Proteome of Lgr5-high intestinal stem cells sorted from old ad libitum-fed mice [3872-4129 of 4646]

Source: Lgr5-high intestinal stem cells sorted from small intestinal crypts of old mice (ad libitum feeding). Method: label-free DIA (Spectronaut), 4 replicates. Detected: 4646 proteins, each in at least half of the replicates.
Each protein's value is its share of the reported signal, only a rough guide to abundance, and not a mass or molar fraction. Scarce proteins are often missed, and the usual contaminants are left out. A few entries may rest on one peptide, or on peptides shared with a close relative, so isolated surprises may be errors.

rank,gene,accession,protein,share (ppm),seen_in
3872,Nectin2,P32507,Nectin-2,14,4/4
3873,Dnajc1,Q61712,DnaJ homolog subfamily C member 1,14,4/4
3874,Reg3g,O09049,Regenerating islet-derived protein 3-gamma,14,4/4
3875,Espn,Q9ET47,Espin,14,4/4
3876,Otud4,B2RRE7,OTU domain-containing protein 4,14,4/4
3877,Oasl2,Q9Z2F2,2'-5'-oligoadenylate synthase-like protein 2,14,4/4
3878,Mfn2,Q80U63,Mitofusin-2,14,4/4
3879,Nudt2,P56380,Bis(5'-nucleosyl)-tetraphosphatase [asymmetrical],14,4/4
3880,Chmp5,Q9D7S9,Charged multivesicular body protein 5,14,4/4
3881,Gmnn,O88513,Geminin,14,4/4
3882,Slc51b,Q80WK2,Organic solute transporter subunit beta,14,4/4
3883,Mgme1,Q9CXC3,Mitochondrial genome maintenance exonuclease 1,14,4/4
3884,Zranb2,Q9R020,Zinc finger Ran-binding domain-containing protein 2,14,4/4
3885,Gna13,P27601,Guanine nucleotide-binding protein subunit alpha-13,14,4/4
3886,Prcp,Q7TMR0,Lysosomal Pro-X carboxypeptidase,14,4/4
3887,Prorsd1,Q9D820,Prolyl-tRNA synthetase associated domain-containing protein 1,14,4/4
3888,Nrbp1,Q99J45,Nuclear receptor-binding protein,14,4/4
3889,Mapk8,Q91Y86,Mitogen-activated protein kinase 8,14,4/4
3890,Polr1a,O35134,DNA-directed RNA polymerase I subunit RPA1,14,4/4
3891,Gstm7,Q80W21,Glutathione S-transferase Mu 7,14,4/4
3892,Dyrk1a,Q61214,Dual specificity tyrosine-phosphorylation-regulated kinase 1A,14,4/4
3893,Galns,Q571E4,N-acetylgalactosamine-6-sulfatase,14,4/4
3894,Pom121,Q8K3Z9,Nuclear envelope pore membrane protein POM 121,14,4/4
3895,Pex11b,Q9Z210,Peroxisomal membrane protein 11B,14,4/4
3896,Prkaa2,Q8BRK8,5'-AMP-activated protein kinase catalytic subunit alpha-2,14,4/4
3897,Syk,P48025,Tyrosine-protein kinase SYK,14,4/4
3898,Ace2,Q8R0I0,Angiotensin-converting enzyme 2,14,4/4
3899,Ddx51,Q6P9R1,ATP-dependent RNA helicase DDX51,14,4/4
3900,Zhx3,Q8C0Q2,Zinc fingers and homeoboxes protein 3,14,4/4
3901,Prap1,Q80XD8,Proline-rich acidic protein 1,14,4/4
3902,Jtb,O88824,Protein JTB,14,4/4
3903,Tmem223,Q9CQE2,Transmembrane protein 223,14,3/4
3904,Prrc2b,Q7TPM1,Protein PRRC2B,14,4/4
3905,Lpgat1,Q91YX5,Acyl-CoA:lysophosphatidylglycerol acyltransferase 1,14,4/4
3906,Slc25a51,Q5HZI9,Mitochondrial nicotinamide adenine dinucleotide transporter SLC25A51,14,4/4
3907,Cfap298,Q8BL95,Cilia- and flagella-associated protein 298,14,4/4
3908,Tvp23b,Q9D8T4,Golgi apparatus membrane protein TVP23 homolog B,14,4/4
3909,Epb41l5,Q8BGS1,Band 4.1-like protein 5,14,4/4
3910,Tia1,P52912,Cytotoxic granule associated RNA binding protein TIA1,14,4/4
3911,Igkv12-41,P01635,Immunoglobulin kappa chain variable 12-41,14,4/4
3912,Fnbp1l,Q8K012,Formin-binding protein 1-like,14,4/4
3913,Pld1,Q9Z280,Phospholipase D1,14,4/4
3914,Utp20,Q5XG71,Small subunit processome component 20 homolog,14,4/4
3915,Fhl2,O70433,Four and a half LIM domains protein 2,14,4/4
3916,Slc25a42,Q8R0Y8,Mitochondrial coenzyme A transporter SLC25A42,14,4/4
3917,Rnaset2,Q9CQ01,Ribonuclease T2,14,4/4
3918,Gpr89,Q8BS95,Golgi pH regulator,14,4/4
3919,Chek2,Q9Z265,Serine/threonine-protein kinase Chk2,14,4/4
3920,Polr1g,Q76KJ5,DNA-directed RNA polymerase I subunit RPA34,14,4/4
3921,H2-T23,P06339,"H-2 class I histocompatibility antigen, D-37 alpha chain",14,4/4
3922,Wdr33,Q8K4P0,pre-mRNA 3' end processing protein WDR33,14,4/4
3923,Atp6ap2,Q9CYN9,Renin receptor,14,4/4
3924,Ggh,Q9Z0L8,Gamma-glutamyl hydrolase,14,4/4
3925,Atp6v1f,Q9D1K2,V-type proton ATPase subunit F,14,4/4
3926,Soat2,O88908,Sterol O-acyltransferase 2,14,4/4
3927,Dimt1,Q9D0D4,Dimethyladenosine transferase,14,4/4
3928,Sorl1,O88307,Sortilin-related receptor,14,4/4
3929,Ttr,P07309,Transthyretin,14,4/4
3930,Ipo8,Q7TMY7,Importin-8,14,4/4
3931,Akap9,Q70FJ1,A-kinase anchor protein 9,14,4/4
3932,Mtfr1l,Q9CWE0,Mitochondrial fission regulator 1-like,14,4/4
3933,Retsat,Q64FW2,"All-trans-retinol 13,14-reductase",14,4/4
3934,Plekha2,Q9ERS5,Pleckstrin homology domain-containing family A member 2,14,4/4
3935,Camk2g,Q923T9,Calcium/calmodulin-dependent protein kinase type II subunit gamma,14,4/4
3936,Ate1,Q9Z2A5,Arginyl-tRNA--protein transferase 1,14,4/4
3937,Ercc2,O08811,General transcription and DNA repair factor IIH helicase subunit XPD,14,4/4
3938,Dapk3,O54784,Death-associated protein kinase 3,14,4/4
3939,Timeless,Q9R1X4,Protein timeless homolog,14,4/4
3940,Entpd5,Q9WUZ9,Ectonucleoside triphosphate diphosphohydrolase 5,14,4/4
3941,Osbpl10,S4R1M9,Oxysterol-binding protein-related protein 10,13,4/4
3942,Med19,Q8C1S0,Mediator of RNA polymerase II transcription subunit 19,13,3/4
3943,Dda1,Q9D9Z5,DET1- and DDB1-associated protein 1,13,4/4
3944,Cog6,Q8R3I3,Conserved oligomeric Golgi complex subunit 6,13,4/4
3945,Pmf1,Q9CPV5,Polyamine-modulated factor 1,13,4/4
3946,Grcc10,O35127,Protein C10,13,4/4
3947,Cebpg,P53568,CCAAT/enhancer-binding protein gamma,13,4/4
3948,Smyd2,Q8R5A0,N-lysine methyltransferase SMYD2,13,4/4
3949,Dpp9,Q8BVG4,Dipeptidyl peptidase 9,13,4/4
3950,Cftr,P26361,Cystic fibrosis transmembrane conductance regulator,13,4/4
3951,Morf4l1,P60762,Mortality factor 4-like protein 1,13,4/4
3952,Mgat2,Q921V5,"Alpha-1,6-mannosyl-glycoprotein 2-beta-N-acetylglucosaminyltransferase",13,3/4
3953,L1cam,P11627,Neural cell adhesion molecule L1,13,4/4
3954,Nt5dc1,Q8C5P5,5'-nucleotidase domain-containing protein 1,13,4/4
3955,Chmp2a,Q9DB34,Charged multivesicular body protein 2a,13,4/4
3956,Ckap4,Q8BMK4,Cytoskeleton-associated protein 4,13,4/4
3957,Adat3,Q6PAT0,Probable inactive tRNA-specific adenosine deaminase-like protein 3,13,4/4
3958,Exoc8,Q6PGF7,Exocyst complex component 8,13,4/4
3959,Sarg,Q8BI29,Specifically androgen-regulated gene protein,13,4/4
3960,Ddx24,Q9ESV0,ATP-dependent RNA helicase DDX24,13,4/4
3961,Pdss2,Q33DR3,All trans-polyprenyl-diphosphate synthase PDSS2,13,4/4
3962,Ddx52,Q8K301,Probable ATP-dependent RNA helicase DDX52,13,4/4
3963,Kri1,Q8VDQ9,Protein KRI1 homolog,13,4/4
3964,Anapc5,Q8BTZ4,Anaphase-promoting complex subunit 5,13,4/4
3965,Ndufaf5,A2APY7,"Arginine-hydroxylase NDUFAF5, mitochondrial",13,4/4
3966,Dpep1,P31428,Dipeptidase 1,13,4/4
3967,Kti12,Q9D1R2,Protein KTI12 homolog,13,4/4
3968,Mvk,Q9R008,Mevalonate kinase,13,4/4
3969,Rab11fip1,Q9D620,Rab11 family-interacting protein 1,13,4/4
3970,Tap2,P36371,Antigen peptide transporter 2,13,4/4
3971,Tom1,O88746,Target of Myb1 membrane trafficking protein,13,4/4
3972,Mrm3,Q5ND52,"rRNA methyltransferase 3, mitochondrial",13,4/4
3973,Slc15a1,Q9JIP7,Solute carrier family 15 member 1,13,4/4
3974,Gata4,Q08369,Transcription factor GATA-4,13,3/4
3975,Clic5,Q8BXK9,Chloride intracellular channel protein 5,13,4/4
3976,Snapin,Q9Z266,SNARE-associated protein Snapin,13,3/4
3977,Sirt2,Q8VDQ8,NAD-dependent protein deacetylase sirtuin-2,13,4/4
3978,Ugt1a6,Q64435,UDP-glucuronosyltransferase 1A6,13,4/4
3979,Ngly1,Q9JI78,Peptide-N(4)-(N-acetyl-beta-glucosaminyl)asparagine amidase,13,4/4
3980,Mlkl,Q9D2Y4,Mixed lineage kinase domain-like protein,13,3/4
3981,Slc44a3,Q921V7,Choline transporter-like protein 3,13,4/4
3982,Fhit,O89106,Bis(5'-adenosyl)-triphosphatase,13,3/4
3983,Aven,Q9D9K3,Cell death regulator Aven,13,4/4
3984,Ascc3,E9PZJ8,Activating signal cointegrator 1 complex subunit 3,13,4/4
3985,Asf1b,Q9DAP7,Histone chaperone ASF1B,13,4/4
3986,Npc1l1,Q6T3U4,NPC1-like intracellular cholesterol transporter 1,13,4/4
3987,Cmtr1,Q9DBC3,Cap-specific mRNA (nucleoside-2'-O-)-methyltransferase 1,13,4/4
3988,Sfxn2,Q925N2,Sideroflexin-2,13,4/4
3989,Pheta1,Q8BH49,Sesquipedalian-1,13,4/4
3990,Minpp1,Q9Z2L6,Multiple inositol polyphosphate phosphatase 1,13,4/4
3991,Trrap,Q80YV3,Transformation/transcription domain-associated protein,13,4/4
3992,Svip,Q3UZP4,Small VCP/p97-interacting protein,13,3/4
3993,Dctd,Q8K2D6,Deoxycytidylate deaminase,13,4/4
3994,Stk4,Q9JI11,Serine/threonine-protein kinase 4,13,4/4
3995,Cc2d1a,Q8K1A6,Coiled-coil and C2 domain-containing protein 1A,13,4/4
3996,Ubxn6,Q99PL6,UBX domain-containing protein 6,13,4/4
3997,Nup188,Q6ZQH8,Nucleoporin NUP188,13,4/4
3998,Fdft1,P53798,Squalene synthase,13,4/4
3999,Paxbp1,P58501,PAX3- and PAX7-binding protein 1,13,4/4
4000,Acot2,Q9QYR9,"Acyl-coenzyme A thioesterase 2, mitochondrial",13,4/4
4001,Higd1a,Q9JLR9,"HIG1 domain family member 1A, mitochondrial",13,4/4
4002,Q9CQM1,Q9CQM1,Type III endosome membrane protein TEMP,12,3/4
4003,Panx1,Q9JIP4,Pannexin-1,12,4/4
4004,Acap2,Q6ZQK5,"Arf-GAP with coiled-coil, ANK repeat and PH domain-containing protein 2",12,4/4
4005,Ankrd13a,Q80UP5,Ankyrin repeat domain-containing protein 13A,12,4/4
4006,Vamp8,O70404,Vesicle-associated membrane protein 8,12,4/4
4007,Mapkapk3,Q3UMW7,MAP kinase-activated protein kinase 3,12,4/4
4008,Bad,Q61337,Bcl2-associated agonist of cell death,12,4/4
4009,Pi4k2b,Q8CBQ5,Phosphatidylinositol 4-kinase type 2-beta,12,4/4
4010,Elp4,Q9ER73,Elongator complex protein 4,12,4/4
4011,Tox4,Q8BU11,TOX high mobility group box family member 4,12,4/4
4012,Ccny,Q8BGU5,Cyclin-Y,12,4/4
4013,Wtap,Q9ER69,Pre-mRNA-splicing regulator WTAP,12,4/4
4014,Grtp1,Q9D3N8,Growth hormone-regulated TBC protein 1,12,4/4
4015,Myd88,P22366,Myeloid differentiation primary response protein MyD88,12,4/4
4016,Ptk2,P34152,Focal adhesion kinase 1,12,4/4
4017,Mlf2,Q99KX1,Myeloid leukemia factor 2,12,4/4
4018,Gtpbp10,Q8K013,GTP-binding protein 10,12,4/4
4019,Gmeb2,P58929,Glucocorticoid modulatory element-binding protein 2,12,4/4
4020,Ap4s1,Q9WVL1,AP-4 complex subunit sigma-1,12,4/4
4021,Ncapd3,Q6ZQK0,Condensin-2 complex subunit D3,12,4/4
4022,Bmp2k,Q91Z96,BMP-2-inducible protein kinase,12,4/4
4023,Reps1/Reps2,O54916,RalBP1-associated Eps domain-containing protein 1,12,4/4
4024,Cnpy3,Q9DAU1,Protein canopy homolog 3,12,4/4
4025,Bcar3,Q9QZK2,Breast cancer anti-estrogen resistance protein 3 homolog,12,4/4
4026,Cnot10,Q8BH15,CCR4-NOT transcription complex subunit 10,12,4/4
4027,Arfrp1,Q8BXL7,ADP-ribosylation factor-related protein 1,12,4/4
4028,Mrps18a,Q99N85,Large ribosomal subunit protein mL66,12,4/4
4029,Armc6,Q8BNU0,Armadillo repeat-containing protein 6,12,4/4
4030,Thoc5,Q8BKT7,THO complex subunit 5 homolog,12,4/4
4031,Pex16,Q91XC9,Peroxisomal membrane protein PEX16,12,4/4
4032,Abcd1,P48410,ATP-binding cassette sub-family D member 1,12,4/4
4033,Smarcad1,Q04692,SWI/SNF-related matrix-associated actin-dependent regulator of chromatin subfamily A containing DEAD/H box 1,12,4/4
4034,Mbp,P04370,Myelin basic protein,12,4/4
4035,Rabgap1,A2AWA9,Rab GTPase-activating protein 1,12,4/4
4036,Ints2,Q80UK8,Integrator complex subunit 2,12,4/4
4037,Psmd10,Q9Z2X2,26S proteasome non-ATPase regulatory subunit 10,12,4/4
4038,Ca13,Q9D6N1,Carbonic anhydrase 13,12,4/4
4039,Fnbp4,Q6ZQ03,Formin-binding protein 4,12,4/4
4040,Syf2,Q9D198,Pre-mRNA-splicing factor SYF2,12,4/4
4041,Eif2d,Q61211,Eukaryotic translation initiation factor 2D,12,4/4
4042,Pex5,O09012,Peroxisomal targeting signal 1 receptor,12,4/4
4043,Fundc1,Q9DB70,FUN14 domain-containing protein 1,12,4/4
4044,Ap1m1,P35585,AP-1 complex subunit mu-1,12,4/4
4045,Bag4,Q8CI61,BAG family molecular chaperone regulator 4,12,4/4
4046,Hgh1,Q8C3I8,Protein HGH1 homolog,12,4/4
4047,Nbeal2,Q6ZQA0,Neurobeachin-like protein 2,12,4/4
4048,Rnasel,Q05921,2-5A-dependent ribonuclease,12,4/4
4049,Rnf20,Q5DTM8,E3 ubiquitin-protein ligase BRE1A,12,4/4
4050,Zdhhc3,Q8R173,Palmitoyltransferase ZDHHC3,12,4/4
4051,Prmt3,Q922H1,Protein arginine N-methyltransferase 3,12,4/4
4052,Sugp1,Q8CH02,SURP and G-patch domain-containing protein 1,12,4/4
4053,Ntpcr,Q9CQA9,Cancer-related nucleoside-triphosphatase homolog,12,4/4
4054,Galnt6,Q8C7U7,Polypeptide N-acetylgalactosaminyltransferase 6,12,4/4
4055,Cnpy4,Q8BQ47,Protein canopy homolog 4,12,4/4
4056,Fam83b,Q0VBM2,Protein FAM83B,12,4/4
4057,Ing3,Q8VEK6,Inhibitor of growth protein 3,12,4/4
4058,Septin8,Q8CHH9,Septin-8,12,4/4
4059,Pus10,Q9D3U0,tRNA pseudouridine synthase Pus10,12,4/4
4060,Paip2,Q9D6V8,Polyadenylate-binding protein-interacting protein 2,12,4/4
4061,Strn3,Q9ERG2,Striatin-3,12,4/4
4062,Trmu,Q9DAT5,Mitochondrial tRNA-specific 2-thiouridylase 1,12,4/4
4063,Maf1,Q9D0U6,Repressor of RNA polymerase III transcription MAF1 homolog,12,4/4
4064,Dctn6,Q9WUB4,Dynactin subunit 6,12,4/4
4065,Pias1,O88907,E3 SUMO-protein ligase PIAS1,12,4/4
4066,Cdca8,Q8BHX3,Borealin,12,4/4
4067,Coq8b,Q566J8,"Atypical kinase COQ8B, mitochondrial",12,4/4
4068,Uqcc2,Q9CQY6,Ubiquinol-cytochrome c reductase complex assembly factor 2,12,4/4
4069,Asah2,Q9JHE3,Neutral ceramidase,12,4/4
4070,Inip,Q3TXT3,SOSS complex subunit C,12,4/4
4071,Pogz,Q8BZH4,Pogo transposable element with ZNF domain,12,4/4
4072,Pum2,Q80U58,Pumilio homolog 2,12,4/4
4073,Rad51,Q08297,DNA repair protein RAD51 homolog 1,12,4/4
4074,Hk1,P17710,Hexokinase-1,12,4/4
4075,Fam83h,Q148V8,Protein FAM83H,12,4/4
4076,Hook2,Q7TMK6,Protein Hook homolog 2,12,4/4
4077,Hdac6,Q9Z2V5,Protein deacetylase HDAC6,12,4/4
4078,Yipf6,Q8BR70,Protein YIPF6,12,4/4
4079,Atad2,Q8CDM1,ATPase family AAA domain-containing protein 2,12,4/4
4080,Ralbp1,Q62172,RalA-binding protein 1,12,4/4
4081,Prkab1,Q9R078,5'-AMP-activated protein kinase subunit beta-1,12,4/4
4082,Dph5,Q9CWQ0,Diphthine methyl ester synthase,11,4/4
4083,Dcp1a,Q91YD3,mRNA-decapping enzyme 1A,11,4/4
4084,Cyp4b1,Q64462,Cytochrome P450 4B1,11,4/4
4085,Kat8,Q9D1P2,Histone acetyltransferase KAT8,11,4/4
4086,Slmap,Q3URD3,Sarcolemmal membrane-associated protein,11,4/4
4087,Dhcr24,Q8VCH6,Delta(24)-sterol reductase,11,4/4
4088,Atp6v1d,P57746,V-type proton ATPase subunit D,11,4/4
4089,Pcif1,P59114,mRNA (2'-O-methyladenosine-N(6)-)-methyltransferase,11,4/4
4090,Ltn1,Q6A009,E3 ubiquitin-protein ligase listerin,11,4/4
4091,Noxa1,Q8CJ00,NADPH oxidase activator 1,11,4/4
4092,Atpaf1,Q811I0,ATP synthase mitochondrial F1 complex assembly factor 1,11,4/4
4093,Ddx49,Q4FZF3,Probable ATP-dependent RNA helicase DDX49,11,4/4
4094,Ssna1,Q9JJ94,Microtubule nucleation factor SSNA1,11,4/4
4095,Nsmce2,Q91VT1,E3 SUMO-protein ligase NSE2,11,4/4
4096,Parg,O88622,Poly(ADP-ribose) glycohydrolase,11,4/4
4097,Vps37c,Q8R105,Vacuolar protein sorting-associated protein 37C,11,4/4
4098,Maea,Q4VC33,E3 ubiquitin-protein transferase MAEA,11,4/4
4099,Galnt5,Q8C102,Polypeptide N-acetylgalactosaminyltransferase 5,11,3/4
4100,Tmem102,Q3UPR7,Transmembrane protein 102,11,4/4
4101,Acnat1,A2AKK5,Acyl-coenzyme A amino acid N-acyltransferase 1,11,4/4
4102,Dnajc17,Q91WT4,DnaJ homolog subfamily C member 17,11,4/4
4103,Tor2a,Q8R1J9,Torsin-2A,11,4/4
4104,Cgref1,Q8R1U2,Cell growth regulator with EF hand domain protein 1,11,4/4
4105,Med4,Q9CQA5,Mediator of RNA polymerase II transcription subunit 4,11,4/4
4106,Ccdc93,Q7TQK5,Coiled-coil domain-containing protein 93,11,4/4
4107,Cog2,Q921L5,Conserved oligomeric Golgi complex subunit 2,11,4/4
4108,Mrps18c,Q8R2L5,Small ribosomal subunit protein bS18m,11,4/4
4109,Gk,Q64516,Glycerol kinase,11,4/4
4110,Prickle2,Q80Y24,Prickle-like protein 2,11,4/4
4111,Smap1,Q91VZ6,Stromal membrane-associated protein 1,11,4/4
4112,Anxa6,P14824,Annexin A6,11,4/4
4113,Golim4,Q8BXA1,Golgi integral membrane protein 4,11,4/4
4114,Med28,Q920D3,Mediator of RNA polymerase II transcription subunit 28,11,3/4
4115,Ccdc86,Q9JJ89,Coiled-coil domain-containing protein 86,11,4/4
4116,Gal3st2,Q6XQH0,Galactose-3-O-sulfotransferase 2,11,4/4
4117,Erbb2,P70424,Receptor tyrosine-protein kinase erbB-2,11,4/4
4118,Mospd2,Q9CWP6,Motile sperm domain-containing protein 2,11,4/4
4119,Rigi,Q6Q899,Antiviral innate immune response receptor RIG-I,11,4/4
4120,Tbc1d5,Q80XQ2,TBC1 domain family member 5,11,4/4
4121,Ergic2,Q9CR89,Endoplasmic reticulum-Golgi intermediate compartment protein 2,11,4/4
4122,Qsox2,Q3TMX7,Sulfhydryl oxidase 2,11,4/4
4123,Cog4,Q8R1U1,Conserved oligomeric Golgi complex subunit 4,11,4/4
4124,Relch,Q148V7,RAB11-binding protein RELCH,11,4/4
4125,Actr1a,P61164,Alpha-centractin,11,4/4
4126,Desi2,Q9D291,Deubiquitinase DESI2,11,3/4
4127,Tnrc6b,Q8BKI2,Trinucleotide repeat-containing gene 6B protein,11,4/4
4128,Coa5,Q99M07,Cytochrome c oxidase assembly factor 5,11,4/4
4129,Dnajc19,Q9CQV7,Mitochondrial import inner membrane translocase subunit TIM14,11,4/4